## PI 38:3

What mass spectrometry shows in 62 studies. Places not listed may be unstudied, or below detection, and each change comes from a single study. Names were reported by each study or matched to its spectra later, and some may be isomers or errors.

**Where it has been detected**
- blood plasma (Homo sapiens): 8 studies
- liver (Mus musculus): 6 studies
- kidney (Mus musculus): 4 studies
- skeletal muscle (Mus musculus): 4 studies
- blood serum (Homo sapiens): 3 studies
- brain (Mus musculus): 3 studies
- sciatic nerve (Mus musculus): 3 studies
- cerebral cortex (Mus musculus): 3 studies
- heart (Mus musculus): 3 studies
- Huh-7 Lok cells (Homo sapiens): 2 studies
- small intestine (Mus musculus): 2 studies
- testis (Mus musculus): 2 studies
- blood plasma (Mus musculus): 2 studies
- blood serum (Mus musculus): 2 studies
- basal ganglia (Mus musculus): 2 studies
- cerebellum (Mus musculus): 2 studies
- hippocampus (Mus musculus): 2 studies
- hypothalamus (Mus musculus): 2 studies
- medulla (Mus musculus): 2 studies
- midbrain (Mus musculus): 2 studies
- olfactory bulb (Mus musculus): 2 studies
- pons (Mus musculus): 2 studies
- thalamus (Mus musculus): 2 studies
- right ventricle (Ovis aries): 2 studies
- eggs (Aedes albopictus): 1 study
- blood plasma (Canis lupus familiaris): 1 study
- HEK293 cells (Homo sapiens): 1 study
- MDA-MB-468 cells (Homo sapiens): 1 study
- Huh7 cells (Homo sapiens): 1 study
- GSC 8-11 cells (Homo sapiens): 1 study
- skeletal muscle (Homo sapiens): 1 study
- muscle (Homo sapiens): 1 study
- liver (Homo sapiens): 1 study
- BT-549 cells (Homo sapiens): 1 study
- cerebrospinal fluid (Homo sapiens): 1 study
- prostate (Homo sapiens): 1 study
- 22Rv1 cells (Homo sapiens): 1 study
- BE(1)N cells (Homo sapiens): 1 study
- BE(2) cells (Homo sapiens): 1 study
- CHLA-122 cells (Homo sapiens): 1 study
- CHLA-136 cells (Homo sapiens): 1 study
- CHLA-15 cells (Homo sapiens): 1 study
- CHLA-20 cells (Homo sapiens): 1 study
- COG-N-144 cells (Homo sapiens): 1 study
- COG-N-145 cells (Homo sapiens): 1 study
- umbilical cord blood plasma (Homo sapiens): 1 study
- cord blood plasma (Homo sapiens): 1 study
- brain organoids (Homo sapiens): 1 study
- HEK293T cells (Homo sapiens): 1 study
- HCT116 spheroids (Homo sapiens): 1 study
- HT-29 spheroids (Homo sapiens): 1 study
- A549-ACE2 cells (Homo sapiens): 1 study
- juvenile whole animal (Metacarcinus magister): 1 study
- C2C12 cells (Mus musculus): 1 study
- adrenal gland (Mus musculus): 1 study
- brown adipose tissue (Mus musculus): 1 study
- ear skin (Mus musculus): 1 study
- eye (Mus musculus): 1 study
- white adipose tissue (Mus musculus): 1 study
- retina (Mus musculus): 1 study
- dorsal root ganglion (Mus musculus): 1 study
- epididymal adipose tissue (Mus musculus): 1 study
- RAW264.7 cells (Mus musculus): 1 study
- colon (Mus musculus): 1 study
- lung (Mus musculus): 1 study
- pancreas (Mus musculus): 1 study
- spleen (Mus musculus): 1 study
- stomach (Mus musculus): 1 study
- entorhinal cortex (Mus musculus): 1 study
- primary visual cortex (Mus musculus): 1 study
- cortical neurons (Mus musculus): 1 study
- activated B cells (Mus musculus): 1 study
- CH12 cells (Mus musculus): 1 study
- macrophages (Mus musculus): 1 study
- lung airways (Mus musculus): 1 study
- spinal cord (Mus musculus): 1 study
- Neuro2A cells (Mus musculus): 1 study
- embryonic cerebral cortex (Mus musculus): 1 study
- embryonic brain hemisphere (Mus musculus): 1 study
- distal colon (Rattus norvegicus): 1 study
- colon (Rattus norvegicus): 1 study
- intestinal neoplasm (Rattus norvegicus): 1 study
- blood plasma (Rattus norvegicus): 1 study

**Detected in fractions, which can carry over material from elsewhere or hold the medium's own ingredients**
- corpus luteum, lipid droplets (Bos taurus): 1 study
- RAW264.7 cells, dense microsomes (Mus musculus): 1 study
- RAW264.7 cells, mitochondria (Mus musculus): 1 study
- RAW264.7 cells, nucleus (Mus musculus): 1 study
- RAW264.7 cells, plasma membrane (Mus musculus): 1 study
- skeletal muscle, mitochondria (Mus musculus): 1 study

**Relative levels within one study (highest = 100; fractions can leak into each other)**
- Mus musculus: liver 100, kidney 55, pancreas 51, spleen 32, down to white adipose tissue 4
- Mus musculus: hypothalamus 100, olfactory bulb 89, midbrain 85, thalamus 76, down to cerebellum 37

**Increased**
- adrenal gland of 8-10 week old male C57BL/6J mice; Fads2 knockout vs wild type: 18-fold (n=3)
- blood plasma of fasted adult Beagle dogs in the tetracosactide study; tetracosactide (25 weeks) vs before treatment: 1.8-fold (n=6)
- serum of adult male C57BL/6 mice; high-fat diet vs chow diet, both with plain water: 1.5-fold (n=11)
- brain of 8-10 week old male C57BL/6J mice; Fads2 knockout vs wild type: 2.5-fold (n=3)
- esophageal biopsy tissue from patients; esophageal adenocarcinoma vs healthy normal esophagus: 2.2-fold (n=10)
- eye of 8-10 week old male C57BL/6J mice; Fads2 knockout vs wild type: 1.9-fold (n=3)
- heart of 75-day-old mice; CHCHD10 S55L mutant vs wild type, both on control diet: 3.8-fold (n=8)
- thioglycollate-elicited peritoneal macrophages of male mice; high cholesterol/high fat diet vs normal diet, both wild type: 1.7-fold (n=9)
- thioglycollate-elicited peritoneal macrophages of male mice; high cholesterol/high fat diet vs normal diet, both Ldlr knockout: 1.6-fold (n=9)
- testis of 8-10 week old male C57BL/6J mice; Fads2 knockout vs wild type: 40-fold (n=3)

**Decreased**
- blood plasma of fasted adult Beagle dogs in the prednisolone study; prednisolone (3 days) vs before treatment: 2.4-fold (n=8)
- brain of Plp1-iCKO-Myrf mice; Sob-AM2 chow vs control chow in Cre-positive mice, 12 weeks after tamoxifen: 1.7-fold (n=8)
- brain of Plp1-iCKO-Myrf mice; Sob-AM2 chow vs control chow in Cre-positive mice, 18 weeks after tamoxifen: 4.5-fold (n=8)
- cerebral cortex of male C57BL/6J mice; aged (112 weeks) vs young (8 weeks): 1.9-fold (n=5)
- kidney of 8-10 week old male C57BL/6J mice; Fads2 knockout vs wild type: 3.5-fold (n=3)
- kidney of mice; db/db diabetic vs db/m control: 2.5-fold (n=5)
- liver of pregnant mice at gestational day 17; LPS (24 h) vs vehicle: 1.9-fold (n=7)
- sciatic nerve of mice; db/db diabetic vs db/m control: 1.5-fold (n=10)
- sciatic nerve of male C57BL/6 mice; high-fat diet vs control diet, at 24 weeks: 1.5-fold (n=9)
- skeletal muscle of 8-10 week old male C57BL/6J mice; Fads2 knockout vs wild type: 1.9-fold (n=3)

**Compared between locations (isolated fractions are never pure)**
- brain regions of 92-week-old wild-type C57BL/6N mice; cerebellum vs cerebral cortex: 2-fold lower (n=16)
- Mus musculus; liver vs brain: 4.1-fold higher (n=3)
- Mus musculus; white adipose tissue vs liver: 28-fold lower (n=3)